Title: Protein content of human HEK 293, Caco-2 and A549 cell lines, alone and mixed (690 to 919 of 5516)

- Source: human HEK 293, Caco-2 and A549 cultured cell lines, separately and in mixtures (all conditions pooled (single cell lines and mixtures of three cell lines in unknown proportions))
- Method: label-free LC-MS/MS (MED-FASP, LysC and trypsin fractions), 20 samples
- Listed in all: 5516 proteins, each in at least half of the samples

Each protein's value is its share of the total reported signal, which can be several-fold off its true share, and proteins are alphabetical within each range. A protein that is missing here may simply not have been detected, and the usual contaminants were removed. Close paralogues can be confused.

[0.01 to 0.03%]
gene,description
ACO2,"Aconitate hydratase, mitochondrial"
ACOT7,Cytosolic acyl coenzyme A thioester hydrolase
ACTR2,Actin-related protein 2
ADH5,Alcohol dehydrogenase class-3
AFG3L2,Mitochondrial inner membrane m-AAA protease component AFG3L2
AGPS,"Alkyldihydroxyacetonephosphate synthase, peroxisomal"
AGR2,Anterior gradient protein 2 homolog
AHSA1,Activator of 90 kDa heat shock protein ATPase homolog 1
AIMP2,Aminoacyl tRNA synthase complex-interacting multifunctional protein 2
AK2,"Adenylate kinase 2, mitochondrial"
AKR1A1,Aldo-keto reductase family 1 member A1
ALDH5A1,"Succinate-semialdehyde dehydrogenase, mitochondrial"
ALYREF,THO complex subunit 4
APEH,Acylamino-acid-releasing enzyme
APLP2,Amyloid beta precursor like protein 2
ARF5,ADP-ribosylation factor 5
ARPC1B,Actin-related protein 2/3 complex subunit 1B
ARPC4,Actin-related protein 2/3 complex subunit 4
ASPH,Aspartyl/asparaginyl beta-hydroxylase
ATP2B1,Plasma membrane calcium-transporting ATPase 1
ATP5MG,"ATP synthase F(0) complex subunit g, mitochondrial"
ATP5PB,"ATP synthase peripheral stalk subunit b, mitochondrial"
ATP5PD,"ATP synthase peripheral stalk subunit d, mitochondrial"
BASP1,Brain acid soluble protein 1
BCAP31,B-cell receptor-associated protein 31
BCLAF1,Bcl-2-associated transcription factor 1
BLVRB,Flavin reductase (NADPH)
BRIX1,Ribosome biogenesis protein BRX1 homolog
CDC37,Hsp90 co-chaperone Cdc37
CEBPZ,CCAAT/enhancer-binding protein zeta
CLPTM1,Putative lipid scramblase CLPTM1
CLTA,Clathrin light chain A
CNDP2,Cytosolic non-specific dipeptidase
CNN3,Calponin-3
CNOT1,CCR4-NOT transcription complex subunit 1
COPE,Coatomer subunit epsilon
COTL1,Coactosin-like protein
COX7A2,"Cytochrome c oxidase subunit 7A2, mitochondrial"
CYB5B,Cytochrome b5 type B
CYCS,Cytochrome c
CYRIB,CYFIP-related Rac1 interactor B
DBI,Acyl-CoA-binding protein
DCTN1,Dynactin subunit 1
DCTN2,Dynactin subunit 2
DDX10,Probable ATP-dependent RNA helicase DDX10
DDX18,ATP-dependent RNA helicase DDX18
DDX23,Probable ATP-dependent RNA helicase DDX23
DHCR24,Delta(24)-sterol reductase
DHX30,ATP-dependent RNA helicase DHX30
DKC1,H/ACA ribonucleoprotein complex subunit DKC1
DNAAF5,Dynein axonemal assembly factor 5
DNAJC7,DnaJ homolog subfamily C member 7
DPP3,Dipeptidyl peptidase 3
DRG1,Developmentally-regulated GTP-binding protein 1
ECPAS,Proteasome adapter and scaffold protein ECM29
EDC4,Enhancer of mRNA-decapping protein 4
EHD1,EH domain-containing protein 1
EIF3F,Eukaryotic translation initiation factor 3 subunit F
EIF3H,Eukaryotic translation initiation factor 3 subunit H
EIF3I,Eukaryotic translation initiation factor 3 subunit I
EIF3K,Eukaryotic translation initiation factor 3 subunit K
EIF4B,Eukaryotic translation initiation factor 4B
EIF4G2,Eukaryotic translation initiation factor 4 gamma 2
EIF4H,Eukaryotic translation initiation factor 4H
EIF5,Eukaryotic translation initiation factor 5
EIF6,Eukaryotic translation initiation factor 6
EMC1,ER membrane protein complex subunit 1
EPB41L1,Band 4.1-like protein 1
EPB41L2,Band 4.1-like protein 2
ERP44,Endoplasmic reticulum resident protein 44
FABP5,Fatty acid-binding protein 5
FAF2,FAS-associated factor 2
FARSB,Phenylalanine--tRNA ligase beta subunit
FAU,Ubiquitin-like FUBI-ribosomal protein eS30 fusion protein
FBL,rRNA 2'-O-methyltransferase fibrillarin
FKBP10,Peptidyl-prolyl cis-trans isomerase FKBP10
FLOT2,Flotillin-2
FSCN1,Fascin
GCLC,Glutamate--cysteine ligase catalytic subunit
GEMIN5,Gem-associated protein 5
GLDC,"Glycine dehydrogenase (decarboxylating), mitochondrial"
GNAS,Guanine nucleotide-binding protein G(s) subunit alpha isoforms short
GNB2,Guanine nucleotide-binding protein G(I)/G(S)/G(T) subunit beta-2
GPD2,"Glycerol-3-phosphate dehydrogenase, mitochondrial"
GRPEL1,"GrpE protein homolog 1, mitochondrial"
GSPT1,Eukaryotic peptide chain release factor GTP-binding subunit ERF3A
GTF2I,General transcription factor II-I
HK1,Hexokinase-1
HMGA1,High mobility group protein HMG-I/HMG-Y
HNRNPUL2,Heterogeneous nuclear ribonucleoprotein U-like protein 2
HP1BP3,Heterochromatin protein 1-binding protein 3
HPRT1,Hypoxanthine-guanine phosphoribosyltransferase
HSPA6/HSPA7,Heat shock 70 kDa protein 6
HSPBP1,Hsp70-binding protein 1
IDE,Insulin-degrading enzyme
IDH3A,"Isocitrate dehydrogenase [NAD] subunit alpha, mitochondrial"
IDI1,Isopentenyl-diphosphate Delta-isomerase 1
IGF2BP3,Insulin-like growth factor 2 mRNA-binding protein 3
IRS4,Insulin receptor substrate 4
KHSRP,Far upstream element-binding protein 2
KPNA3,Importin subunit alpha-4
KYNU,Kynureninase
LAMA5,Laminin subunit alpha-5
LAMB1,Laminin subunit beta-1
LASP1,LIM and SH3 domain protein 1
LETM1,Mitochondrial proton/calcium exchanger protein
LGALS3,Galectin-3
LONP1,"Lon protease homolog, mitochondrial"
LUC7L3,Luc7-like protein 3
MACF1,"Microtubule-actin cross-linking factor 1, isoforms 1/2/3/4/5"
ME1,NADP-dependent malic enzyme
ME2,"NAD-dependent malic enzyme, mitochondrial"
MMS19,MMS19 nucleotide excision repair protein homolog
MRM1,"rRNA methyltransferase 1, mitochondrial"
MSH2,DNA mismatch repair protein Msh2
MYH14,Myosin-14
MYL6,Myosin light polypeptide 6
NAP1L4,Nucleosome assembly protein 1-like 4
NCBP1,Nuclear cap-binding protein subunit 1
NDUFA9,"NADH dehydrogenase [ubiquinone] 1 alpha subcomplex subunit 9, mitochondrial"
NDUFS1,"NADH-ubiquinone oxidoreductase 75 kDa subunit, mitochondrial"
NDUFS3,"NADH dehydrogenase [ubiquinone] iron-sulfur protein 3, mitochondrial"
NIPSNAP1,Protein NipSnap homolog 1
NMT1,Glycylpeptide N-tetradecanoyltransferase 1
NNT,"NAD(P) transhydrogenase, mitochondrial"
NOMO2/NOMO3,BOS complex subunit NOMO2
NSF,Vesicle-fusing ATPase
NSFL1C,NSFL1 cofactor p47
NUP210,Nuclear pore membrane glycoprotein 210
NUP98,Nuclear pore complex protein Nup98-Nup96
NXN,Nucleoredoxin
OTUB1,Ubiquitin thioesterase OTUB1
PABPC4,Polyadenylate-binding protein 4
PC,"Pyruvate carboxylase, mitochondrial"
PCBD1,Pterin-4-alpha-carbinolamine dehydratase
PDCD5,Programmed cell death protein 5
PDXK,Pyridoxal kinase
PEPD,Xaa-Pro dipeptidase
PLCH1,"1-phosphatidylinositol 4,5-bisphosphate phosphodiesterase eta-1"
PNPT1,"Polyribonucleotide nucleotidyltransferase 1, mitochondrial"
POLR2B,DNA-directed RNA polymerase II subunit RPB2
POR,NADPH--cytochrome P450 reductase
PPM1G,Protein phosphatase 1G
PREP,Prolyl endopeptidase
PRPF40A,Pre-mRNA-processing factor 40 homolog A
PRPF6,Pre-mRNA-processing factor 6
PRPS1,Ribose-phosphate pyrophosphokinase 1
PSAT1,Phosphoserine aminotransferase
PSMA4,Proteasome subunit alpha type-4
PSMB2,Proteasome subunit beta type-2
PSMB4,Proteasome subunit beta type-4
PSMD5,26S proteasome non-ATPase regulatory subunit 5
PSMD6,26S proteasome non-ATPase regulatory subunit 6
PTGES3,Prostaglandin E synthase 3
PTGR1,Prostaglandin reductase 1
PUF60,Poly(U)-binding-splicing factor PUF60
PWP2,Periodic tryptophan protein 2 homolog
RAB14,Ras-related protein Rab-14
RAB2A,Ras-related protein Rab-2A
RAD50,DNA repair protein RAD50
RAP1B/RAP1BL,Ras-related protein Rap-1b
RBBP4,Histone-binding protein RBBP4
RCC2,Protein RCC2
RDX,Radixin
RECQL,ATP-dependent DNA helicase Q1
RHOA,Transforming protein RhoA
RLIG1,RNA ligase 1
RPL36,Large ribosomal subunit protein eL36
RPL37A,Large ribosomal subunit protein eL43
RPS21,Small ribosomal subunit protein eS21
RRM1,Ribonucleoside-diphosphate reductase large subunit
SACM1L,Phosphatidylinositol-3-phosphatase SAC1
SAE1,SUMO-activating enzyme subunit 1
SAFB,Scaffold attachment factor B1
SAR1A,Small COPII coat GTPase SAR1A
SDHA,"Succinate dehydrogenase [ubiquinone] flavoprotein subunit, mitochondrial"
SEC11A,Signal peptidase complex catalytic subunit SEC11A
SEC31A,Protein transport protein Sec31A
SEC61B,Protein transport protein Sec61 subunit beta
SEC63,Translocation protein SEC63 homolog
SEPTIN7,Septin-7
SEPTIN9,Septin-9
SF3A1,Splicing factor 3A subunit 1
SFXN1,Sideroflexin-1
SLIRP,"SRA stem-loop-interacting RNA-binding protein, mitochondrial"
SNRPA,U1 small nuclear ribonucleoprotein A
SNRPA1,U2 small nuclear ribonucleoprotein A'
SNRPD3,Small nuclear ribonucleoprotein Sm D3
SNRPG/SNRPGP15,Small nuclear ribonucleoprotein G
SRM,Spermidine synthase
SRP68,Signal recognition particle subunit SRP68
SRPRB,Signal recognition particle receptor subunit beta
SRSF3,Serine/arginine-rich splicing factor 3
SRSF9,Serine/arginine-rich splicing factor 9
STRAP,Serine-threonine kinase receptor-associated protein
SUCLA2,"Succinate--CoA ligase [ADP-forming] subunit beta, mitochondrial"
SUGT1,Protein SGT1 homolog
SUPT5H,Transcription elongation factor SPT5
TARDBP,TAR DNA-binding protein 43
TBCA,Tubulin-specific chaperone A
TBL3,Transducin beta-like protein 3
TCERG1,Transcription elongation regulator 1
TCOF1,Treacle protein
TEX10,Testis-expressed protein 10
TGM2,Protein-glutamine gamma-glutamyltransferase 2
TMED2,Transmembrane emp24 domain-containing protein 2
TOMM70,Mitochondrial import receptor subunit TOM70
TPT1,Translationally-controlled tumor protein
TSFM,"Elongation factor Ts, mitochondrial"
TTLL12,Tubulin--tyrosine ligase-like protein 12
TUBB2B,Tubulin beta-2B chain
U2SURP,U2 snRNP-associated SURP motif-containing protein
UBE2D3/UBE2D2,Ubiquitin-conjugating enzyme E2 D3
UBE2I,SUMO-conjugating enzyme UBC9
UNC45A,Protein unc-45 homolog A
UPF1,Regulator of nonsense transcripts 1
UQCRFS1/UQCRFS1P1,"Cytochrome b-c1 complex subunit Rieske, mitochondrial"
USP14,Ubiquitin carboxyl-terminal hydrolase 14
USP5,Ubiquitin carboxyl-terminal hydrolase 5
USP7,Ubiquitin carboxyl-terminal hydrolase 7
UTP20,Small subunit processome component 20 homolog
VAPA,Vesicle-associated membrane protein-associated protein A
VAT1,Synaptic vesicle membrane protein VAT-1 homolog
VDAC3,Non-selective voltage-gated ion channel VDAC3
VPS26A,Vacuolar protein sorting-associated protein 26A
WDR12,Ribosome biogenesis protein WDR12
XPOT,Exportin-T
YARS2,"Tyrosine--tRNA ligase, mitochondrial"
YBX1,Y-box-binding protein 1
YWHAH,14-3-3 protein eta